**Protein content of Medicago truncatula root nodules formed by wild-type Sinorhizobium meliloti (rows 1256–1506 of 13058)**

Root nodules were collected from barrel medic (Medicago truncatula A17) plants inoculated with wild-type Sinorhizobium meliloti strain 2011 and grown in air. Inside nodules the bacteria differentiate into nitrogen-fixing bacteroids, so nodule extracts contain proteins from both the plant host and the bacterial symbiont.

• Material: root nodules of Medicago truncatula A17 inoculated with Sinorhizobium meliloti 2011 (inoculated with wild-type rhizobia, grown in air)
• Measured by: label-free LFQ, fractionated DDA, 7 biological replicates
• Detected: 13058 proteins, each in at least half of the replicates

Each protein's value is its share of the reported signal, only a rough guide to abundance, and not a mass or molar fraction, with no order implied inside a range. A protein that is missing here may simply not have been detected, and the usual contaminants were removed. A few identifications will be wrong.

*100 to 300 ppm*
• 11405364 (General substrate transporter) [A2Q2S7] from Medicago truncatula
• 11405949 (Germin-like protein) [G7IAE2] from Medicago truncatula
• 11406150 (General regulatory factor 2) [G7LIR4] from Medicago truncatula
• 11406190 (Galactose oxidase/kelch repeat protein) [G7IH11] from Medicago truncatula
• 11406565 (Putative ubiquitin fusion degradation protein UFD1) [G7LAK8] from Medicago truncatula
• 11407510 (Glutamyl-tRNA synthetase) [G7IAE3] from Medicago truncatula
• 11408216 (Cofilin/actin-depolymerizing factor-like protein) [G7IFU0] from Medicago truncatula
• 11408702 (RAB GTPase-like protein A1D) [G7IM71] from Medicago truncatula
• 11408942 (SAP domain protein) [G7J4D9] from Medicago truncatula
• 11408983 (Transmembrane 9 superfamily member) [G7KJN8] from Medicago truncatula
• 11409872 (Proteasome subunit alpha type) [G7K595] from Medicago truncatula
• 11410091 (GT1) [D2D581] from Medicago truncatula
• 11410170 (Peroxidase) [G7IJU2] from Medicago truncatula
• 11410416 (Methylmalonate-semialdehyde dehydrogenase) [G7JU35] from Medicago truncatula
• 11410750 (Mitochondrial Rho GTPase) [G7I836] from Medicago truncatula
• 11411381 (Alpha-soluble NSF attachment protein) [B7FHQ2] from Medicago truncatula
• 11412270 (ATP-dependent Clp protease proteolytic subunit) [G7ICX2] from Medicago truncatula
• 11412365 (Peroxidase) [G7KFK6] from Medicago truncatula
• 11412373 (Cytoplasmic asparagine-tRNA ligase) [G7LJN2] from Medicago truncatula
• 11412641 (Elongation factor Tu) [G7J486] from Medicago truncatula
• 11413707 (26S proteasome non-ATPase regulatory subunit-like protein) [G7LC12] from Medicago truncatula
• 11414121 (Papain family cysteine protease) [G8A003] from Medicago truncatula
• 11414639 (Dihydroorotate dehydrogenase family protein) [G7KQB6] from Medicago truncatula
• 11414836 (Alpha amylase domain protein) [G7L5A1] from Medicago truncatula
• 11415278 (Glycine cleavage system P protein) [G7I9Z0] from Medicago truncatula
• 11415757 (Aspartate-semialdehyde dehydrogenase) [G7LBH4] from Medicago truncatula
• 11416048 (Peroxidase) [G7IKK4] from Medicago truncatula
• 11416069 (ATP synthase epsilon chain) [G7KF76] from Medicago truncatula
• 11416662 (Glutathione S-transferase, amino-terminal domain protein) [G7JPE9] from Medicago truncatula
• 11418051 (Carbamoyl-phosphate synthase large chain) [G7IU57] from Medicago truncatula
• 11419041 (Importin beta-3, putative) [G7LIN4] from Medicago truncatula
• 11420367 (Putative K domain-containing protein) [G7IBA6] from Medicago truncatula
• 11420386 (Lipase) [Q2HRJ7] from Medicago truncatula
• 11420442 (Dehydrin) [G7J7R2] from Medicago truncatula
• 11421531 (Adenine nucleotide alpha hydrolase superfamily protein) [B7FMY9] from Medicago truncatula
• 11421594 (Putative glycosyl transferase, family 8, nucleotide-diphospho-sugar transferase) [G7IPG7] from Medicago truncatula
• 11423209 (Argininosuccinate lyase) [G7J530] from Medicago truncatula
• 11423572 (Emp24/gp25L/p24) [A2Q3U2] from Medicago truncatula
• 11424030 (Putative vesicle-associated membrane-protein-associated protein) [A8W459] from Medicago truncatula
• 11424764 (Putative H(+)-transporting two-sector ATPase) [G7JEF1] from Medicago truncatula
• 11425902 (Pre-mRNA-processing-splicing factor 8) [G7II78] from Medicago truncatula
• 11426456 (Cytochrome P450 family 71 protein) [G7JZM8] from Medicago truncatula
• 11426884 (Small nuclear ribonucleoprotein Sm D3) [G7LBD3] from Medicago truncatula
• 11427023 (Glucose-6-phosphate 1-dehydrogenase) [G7KS28] from Medicago truncatula
• 11427313 (ER membrane protein complex subunit-like protein) [G7JAF8] from Medicago truncatula
• 11427502 (DEAD-box ATP-dependent RNA helicase-like protein) [G7L3K0] from Medicago truncatula
• 11428365 (Putative sm-like protein Lsm6/SmF) [G7JVF0] from Medicago truncatula
• 11429162 (EF hand calcium-binding family protein) [B7FNA2] from Medicago truncatula
• 11429175 (Aicarft/IMPCHase bienzyme family protein) [G7IYM7] from Medicago truncatula
• 11429600 (Nuclear movement family protein) [G7I4A8] from Medicago truncatula
• 11431124 (Putative Acid phosphatase) [G7LGQ4] from Medicago truncatula
• 11431330 (O-linked GlcNAc transferase-like protein) [G7L1T5] from Medicago truncatula
• 11431752 (Epoxide hydrolase) [G7KXL9] from Medicago truncatula
• 11431785 (Peroxidase) [G7JKU3] from Medicago truncatula
• 11432004 (Proteasome subunit beta) [B7FGZ8] from Medicago truncatula
• 11432390 (ER membrane protein complex subunit-like protein) [G7I7L8] from Medicago truncatula
• 11432418 (Phosphoglycerate mutase family protein) [G7LBM5] from Medicago truncatula
• 11434133 (DEAD-box ATP-dependent RNA helicase-like protein) [G7IA59] from Medicago truncatula
• 11434641 (Histone H2A) [A2Q3H4] from Medicago truncatula
• 11434684 (MD-like lipid recognition domain protein/ML domain protein) [G7K7K9] from Medicago truncatula
• 11434756 (PRA1 family protein) [B7FKD8] from Medicago truncatula
• 11435006 (Auxin-induced in root cultures protein, putative) [G7LEE2] from Medicago truncatula
• 11435874 (Methyltransferase) [A2Q5C6] from Medicago truncatula
• 11435963 (Mitochondrial import inner membrane translocase subunit) [G7J7C6] from Medicago truncatula
• 11436484 (Proteasome subunit beta) [B7FH05] from Medicago truncatula
• 11436684 (Methyltransferase) [G7J5X1] from Medicago truncatula
• 11436777 (NOP56-like pre RNA processing ribonucleoprotein) [G7KC30] from Medicago truncatula
• 11437019 (UDP-glucosyltransferase family protein) [G7L593] from Medicago truncatula
• 11438852 (Polygalacturonase inhibitor protein) [G7KVQ8] from Medicago truncatula
• 11439043 (Inosine-5-monophosphate dehydrogenase) [G7KZG9] from Medicago truncatula
• 11440167 (RuvB-like helicase) [G7J268] from Medicago truncatula
• 11440429 (Adenylosuccinate synthetase, chloroplastic) [G7KTL4] from Medicago truncatula
• 11440704 (Proteasome subunit alpha type) [G7IJ13] from Medicago truncatula
• 11442243 (Copper transporter) [G7J942] from Medicago truncatula
• 11442553 (Glycosyltransferase) [A2Q5W6] from Medicago truncatula
• 11442573 (Cytosolic aldehyde dehydrogenase) [G7KNI3] from Medicago truncatula
• 11445549 (TMPIT-like protein) [G7IAZ3] from Medicago truncatula
• 11446065 (Nucleic acid-binding, OB-fold-like protein) [G7ISE9] from Medicago truncatula
• 11446328 (Calcium-dependent lipid-binding (CaLB domain) family protein) [G7LCR3] from Medicago truncatula
• 11446564 (Putative PH domain-containing protein) [G7KIE5] from Medicago truncatula
• 11446954 (Putative transcription factor WD40-like family) [G7JL95] from Medicago truncatula
• 25479657 (Succinate dehydrogenase [ubiquinone] iron-sulfur subunit, mitochondrial) [A0A072TJ20] from Medicago truncatula
• 25482163 (Gamma carbonic anhydrase-like protein) [I3SYK2] from Medicago truncatula
• 25482164 (Proteasome subunit alpha type) [I3RZQ6] from Medicago truncatula
• 25482356 (Probable 6-phosphogluconolactonase) [A0A072VFQ2] from Medicago truncatula
• 25483270 (Carboxypeptidase) [A0A072VHE7] from Medicago truncatula
• 25484212 (Putative mitochondrial import receptor subunit Tom22) [I3T0T7] from Medicago truncatula
• 25484335 (Linker histone H1 and h5 family protein) [A0A072VL85] from Medicago truncatula
• 25484388 (Putative nucleotide-binding alpha-beta plait domain-containing protein) [A0A072VX62] from Medicago truncatula
• 25484855 (Putative immunoglobulin E-set, protein-tyrosine phosphatase, phosphoglucan phosphatase DSP4) [A0A072VN06] from Medicago truncatula
• 25485086 (Cytochrome b5-like heme/steroid-binding domain protein) [A0A072VQL5] from Medicago truncatula
• 25485469 (Octicosapeptide/phox/Bem1p family protein) [A0A072VQ77] from Medicago truncatula
• 25485597 (Mitochondrial pyruvate carrier) [I3TAN1] from Medicago truncatula
• 25485606 (NADH-ubiquinone oxidoreductase B18 subunit, putative) [A0A072VQV0] from Medicago truncatula
• 25485755 (Pollen protein Ole E I-like protein) [A0A072VSY6] from Medicago truncatula
• 25486951 (Sulfurtransferase) [G8A093] from Medicago truncatula
• 25487158 (Caffeic acid O-methyltransferase) [A0A072VA70] from Medicago truncatula
• 25488209 (Cytochrome P450 family 81 protein) [A0A072V5R8] from Medicago truncatula
• 25489111 (Leucyl-tRNA synthetase, putative) [A0A072V793] from Medicago truncatula
• 25489620 (Heat shock 70 kDa protein) [A0A072UZC8] from Medicago truncatula
• 25489821 (Putative methionine--tRNA ligase) [A0A072V122] from Medicago truncatula
• 25489896 (Cation-transporting ATPase) [A0A072V2S7] from Medicago truncatula
• 25489929 (GASA/GAST/Snakin) [G7ZXL9] from Medicago truncatula
• 25490890 (Alpha/beta fold hydrolase) [A0A072UXI3] from Medicago truncatula
• 25491242 (60S ribosomal protein L7) [A0A072URW1] from Medicago truncatula
• 25491361 (Drug resistance transporter-like ABC domain protein) [A0A072UHZ1] from Medicago truncatula
• 25492105 (Peroxidase) [A0A072UIQ7] from Medicago truncatula
• 25492817 (Centromere/microtubule-binding protein) [A0A072ULA4] from Medicago truncatula
• 25492969 (Dual specificity kinase splA-like protein) [A0A072UY58] from Medicago truncatula
• 25493422 (Putative peptide-N(4)-(N-acetyl-beta-glucosaminyl)asparagine amidase) [I3S2W5] from Medicago truncatula
• 25493426 (6,7-dimethyl-8-ribityllumazine synthase) [A0A072UP30] from Medicago truncatula
• 25494521 (Pathogenesis-related thaumatin family protein) [A0A072UDD5] from Medicago truncatula
• 25496287 (Putative ribosomal protein S13) [G7IEW7] from Medicago truncatula
• 25496771 (Elongation factor Tu (EF-Tu) GTP-binding family protein) [A0A072UM85] from Medicago truncatula
• 25496859 (Protein phosphatase PP2A regulatory subunit A) [A0A072UMF9] from Medicago truncatula
• 25496982 (Phosphotransferase) [A0A072UCM8] from Medicago truncatula
• 25497362 (Eukaryotic translation initiation factor 3 subunit J) [I3SKP6] from Medicago truncatula
• 25497805 (Nodulin-like/MFS transporter) [A0A072TXV1] from Medicago truncatula
• 25498181 (Enoyl-acyl-carrier reductase) [A0A072TZC5] from Medicago truncatula
• 25499344 (Putative triose-phosphate isomerase) [A0A072U2W1] from Medicago truncatula
• 25499390 (Putative transcription factor C3H family) [A0A072U424] from Medicago truncatula
• 25499615 (Sucrose synthase) [A0A072U5L4] from Medicago truncatula
• 25500067 (Plastocyanin-like domain protein) [B7FGK4] from Medicago truncatula
• 25500192 (NADH dehydrogenase [ubiquinone] 1 alpha subcomplex subunit 12) [A0A072TKH3] from Medicago truncatula
• 25500326 (NADH-ubiquinone oxidoreductase 10.5 kDa subunit) [A0A072TMV0] from Medicago truncatula
• 25500667 (Importin-alpha re-exporter, putative) [A0A072TYK3] from Medicago truncatula
• 25500766 (Glyoxylate/succinic semialdehyde reductase) [I3SHU4] from Medicago truncatula
• 25500774 (Eukaryotic translation initiation factor 1A) [G7ZYQ6] from Medicago truncatula
• 25500807 (Reticulon-like protein) [I3S2R5] from Medicago truncatula
• 25501479 (Alpha-glucan water dikinase) [A0A072TTK9] from Medicago truncatula
• 25501802 (Glutathione S-transferase) [A0A072U4C4] from Medicago truncatula
• A0A072TYY4 (Ribulose-phosphate 3-epimerase) from Medicago truncatula
• A0A072U4E2 (Poly(RC)-binding-like protein) from Medicago truncatula
• A0A072U4V5 (RNA-binding (RRM/RBD/RNP motif) family protein) from Medicago truncatula
• A0A072UDA5 (NAD-dependent isocitrate dehydrogenase) from Medicago truncatula
• A0A072URE6 (Anamorsin homolog) from Medicago truncatula
• A0A072UZ53 (Betaine aldehyde dehydrogenase) from Medicago truncatula
• A0A072V3L0 (Cullin-associated NEDD8-dissociated protein) from Medicago truncatula
• A0A072VKC4 (Syntaxin of plants protein) from Medicago truncatula
• A0A072VQC0 (Putative small GTPase superfamily, P-loop containing nucleoside triphosphate hydrolase) from Medicago truncatula
• A0A072VR91 (Coatomer subunit delta) from Medicago truncatula
• A0A072VSE8 (Aluminum induced protein with YGL and LRDR motif protein) from Medicago truncatula
• aapJ (putative general L-amino acid-binding periplasmic ABC transporter) from Sinorhizobium meliloti
• accA (putative acetyl-coenzyme A carboxylase carboxyl transferase subunit alpha protein) from Sinorhizobium meliloti
• actR (Two component response regulator,essential for acid-tolerance) from Sinorhizobium meliloti
• argJ (putative Arginine biosynthesis bifunctional protein ArgJ) from Sinorhizobium meliloti
• aroB (Putative 3-dehydroquinate synthase transmembrane protein) from Sinorhizobium meliloti
• aspS (putative aspartyl-tRNA synthetase) from Sinorhizobium meliloti
• B7FIG9 (Putative ascorbate ferrireductase (Transmembrane)) from Medicago truncatula
• CAD1 (Cinnamyl alcohol dehydrogenase 1) [A0A072VPZ8] from Medicago truncatula
• CAML1 (Calmodulin-like protein 1) [Q8LKW8] from Medicago truncatula
• CCAMK (Calcium and calcium/calmodulin-dependent serine/threonine-protein kinase DMI-3) [Q6RET7] from Medicago truncatula
• creA (Putative CreA protein) from Sinorhizobium meliloti
• cspA3 (Putative cold shock transcription regulator) from Sinorhizobium meliloti
• cspA7 (CspA7 cold shock protein) from Sinorhizobium meliloti
• ctaC (Putative cytochrome C oxidase subunit II) from Sinorhizobium meliloti
• CYP72A61 (Cytochrome P450 family monooxygenase) [Q2MJ08] from Medicago truncatula
• dctA (C4-dicarboxylate transport protein) from Sinorhizobium meliloti
• dppD1 (Oligopeptide ABC transporter,ATP-binding component) from Sinorhizobium meliloti
• era (putative GTP-binding protein) from Sinorhizobium meliloti
• fabD (putative malonyl CoA-acyl carrier protein transacylase) from Sinorhizobium meliloti
• fabF2 (putative 3-oxoacyl-ACP synthase II) from Sinorhizobium meliloti
• fabH (putative 3-oxoacyl-acyl-carrier-protein synthase III) from Sinorhizobium meliloti
• fabI2 (Putative enoyl-acyl-carrier-protein reductase NADH) from Sinorhizobium meliloti
• fixP1 (FixP1 di-heme c-type cytochrome) from Sinorhizobium meliloti
• G7IAZ5 (Pti1-like kinase) from Medicago truncatula
• G7IBZ0 (Putative sterol 3-beta-glucosyltransferase) from Medicago truncatula
• G7ID84 (Long chain acyl-CoA synthetase 7, peroxisomal protein) from Medicago truncatula
• G7IEX3 (Putative EGF-like calcium-binding domain, PA domain, complement Clr-like EGF) from Medicago truncatula
• G7IID8 (Glutaredoxin C4) from Medicago truncatula
• G7IJN1 (Eukaryotic translation initiation factor SUI1) from Medicago truncatula
• G7IR70 (Ubiquitin carboxyl-terminal hydrolase) from Medicago truncatula
• G7IS33 (DEAD-box ATP-dependent RNA helicase) from Medicago truncatula
• G7J4B5 (Inositol-3-phosphate synthase) from Medicago truncatula
• G7J4Y2 (Thylakoid-bound ascorbate peroxidase) from Medicago truncatula
• G7J9B1 (Putative major facilitator, sugar transporter, major facilitator superfamily) from Medicago truncatula
• G7JE44 (Methyl-CpG-binding domain protein) from Medicago truncatula
• G7JJX3 (V-type proton ATPase proteolipid subunit) from Medicago truncatula
• G7JNZ5 (Mevalonate/galactokinase family protein) from Medicago truncatula
• G7JPM8 (Gamma-aminobutyrate transaminase) from Medicago truncatula
• G7JR10 (Cytosolic purine 5-nucleotidase) from Medicago truncatula
• G7K9S9 (Plant/T7N9-9 protein) from Medicago truncatula
• G7KC51 (Ubiquitin-conjugating enzyme) from Medicago truncatula
• G7KFG8 (Calmodulin-domain kinase CDPK protein) from Medicago truncatula
• G7KKX1 (Putative K domain-containing protein) from Medicago truncatula
• G7KNB7 (Pantothenate kinase) from Medicago truncatula
• G7L6Q4 (Late embryogenesis abundant protein) from Medicago truncatula
• G7L7B6 (Major intrinsic protein (MIP) family transporter) from Medicago truncatula
• G7LE68 (Phosphoethanolamine N-methyltransferase) from Medicago truncatula
• gatA (Putative glutamyl-tRNA amidotransferase subunit A) from Sinorhizobium meliloti
• glnA (Glutamine synthetase I) from Sinorhizobium meliloti
• gnd (putative 6-phosphogluconate dehydrogenase (decarboxylating) protein) from Sinorhizobium meliloti
• guaA (putative GMP synthase glutamine-hydrolyzing protein) from Sinorhizobium meliloti
• gyrB (putative DNA gyrase subunit B) from Sinorhizobium meliloti
• hbdA (putative 3-hydroxybutyryl-CoA dehydrogenase) from Sinorhizobium meliloti
• hisA (putative phosphoribosylformimino-5-aminoimidazole carboxamide ribotide isomerase) from Sinorhizobium meliloti
• hisS (putative histidyl-tRNA synthetase) from Sinorhizobium meliloti
• hpl2 (9/13 hydroperoxide lyase) [Q7X9B2] from Medicago truncatula
• hslO (33 kDa chaperonin,Hsp33 protein) from Sinorhizobium meliloti
• I3SD26 (Albumin-2 protein) from Medicago truncatula
• I3TAS1 (Glutathione reductase) from Medicago truncatula
• ID:35918959 (Hypothetical protein) from Sinorhizobium meliloti
• ID:35935114 (putative immunogenic protein) from Sinorhizobium meliloti
• ID:35936485 (Putative small heat shock protein,hsp20 family) from Sinorhizobium meliloti
• ID:35966385 (putative transmembrane protein) from Sinorhizobium meliloti
• ID:35966699 (hypothetical protein) from Sinorhizobium meliloti
• ID:35966905 (putative transmembrane protein) from Sinorhizobium meliloti
• ID:35967659 (hypothetical protein) from Sinorhizobium meliloti
• ID:35968430 (Hypothetical protein) from Sinorhizobium meliloti
• ilvH (putative acetolactate synthase isozyme III small subunit) from Sinorhizobium meliloti
• katA (Catalase) from Sinorhizobium meliloti
• lsrB (Transcription regulator LysR family) from Sinorhizobium meliloti
• MTR_1g044720 (Pre-mRNA-processing factor) [G7I632] from Medicago truncatula
• MTR_1g088760 (Heat shock factor-binding protein) [G7IF89] from Medicago truncatula
• MTR_2g035440 (Haloacid dehalogenase-like hydrolase domain protein) [G7INC4] from Medicago truncatula
• MTR_3g437740 (Nudix hydrolase-like protein) [A0A072UWJ0] from Medicago truncatula
• MTR_4g060370 (Late nodulin) [G7JQE9] from Medicago truncatula
• MTR_4g088885 (Vesicle-fusing ATPase) [A0A072UYZ3] from Medicago truncatula
• MTR_4g107730 (SPFH/band 7/PHB domain membrane-associated family protein) [G7JPW3] from Medicago truncatula
• MTR_4g125970 (DEAD-box ATP-dependent RNA helicase) [A0A072V2Y5] from Medicago truncatula
• MTR_5g091710 (Tropomyosin-like protein, putative) [G7K3D2] from Medicago truncatula
• MTR_6g004180 (Putative U2A/phosphoprotein 32 family A) [A0A072UG25] from Medicago truncatula
• MTR_6g039950 (Quinone oxidoreductase-like protein) [A0A072U8P9] from Medicago truncatula
• MTR_6g093180 (Terpene cyclase/mutase family member) [A0A072UN62] from Medicago truncatula
• MTR_7g084850 (Acetate-CoA ligase) [G7KYC5] from Medicago truncatula
• MTR_7g114050 (Histone H2A) [G7KZR6] from Medicago truncatula
• MTR_8g015660 (Ubiquitin carboxyl-terminal hydrolase) [A0A072TN68] from Medicago truncatula
• nifX (NifX iron-molybdenum cluster-binding protein) from Sinorhizobium meliloti
• nrdR (Putative transcriptional repressor) from Sinorhizobium meliloti
• ntrX (putative nitrogen regulation protein) from Sinorhizobium meliloti
• nuoC1 (NADH dehydrogenase I chain C) from Sinorhizobium meliloti
• pepA (putative aminopeptidase A/I protein) from Sinorhizobium meliloti
• pepF (Putative oligoendopeptidase F) from Sinorhizobium meliloti
• pfp (putative pyrophosphate--fructose 6-phosphate 1-phosphotransferase) from Sinorhizobium meliloti
• pheS (putative phenylalanyl-tRNA synthetase alpha chain) from Sinorhizobium meliloti
• pheT (putative phenylalanyl-tRNA synthetase beta chain) from Sinorhizobium meliloti
• phoU (putative phosphate transport system transcriptional regulator) from Sinorhizobium meliloti
• ppk (Putative polyphosphate kinase) from Sinorhizobium meliloti
• psd (putative phosphatidylserine decarboxylase) from Sinorhizobium meliloti
• purM (5-phosphoribosyl-5-aminoimidazole synthetase) from Sinorhizobium meliloti
• pykA (putative pyruvate kinase II) from Sinorhizobium meliloti
• rbfA (putative ribosome-binding factor A,rRNA processing protein) from Sinorhizobium meliloti
• rpmA (putative 50S ribosomal protein L27) from Sinorhizobium meliloti
• rpmC (putative 50S ribosomal protein L29) from Sinorhizobium meliloti
• rpoN (RNA polymerase sigma-54 factor) from Sinorhizobium meliloti
• rpsN (putative 30S ribosomal protein S14) from Sinorhizobium meliloti
• rpsQ (putative 30S ribosomal protein S17) from Sinorhizobium meliloti
• sohB (putative proteinase) from Sinorhizobium meliloti
• sqs1 (Farnesyl-diphosphate farnesyltransferase) [Q8GSL6] from Medicago truncatula
• thiB (Thiamine-binding periplasmic protein precursor) from Sinorhizobium meliloti
• trpE (Anthranilate synthase) from Sinorhizobium meliloti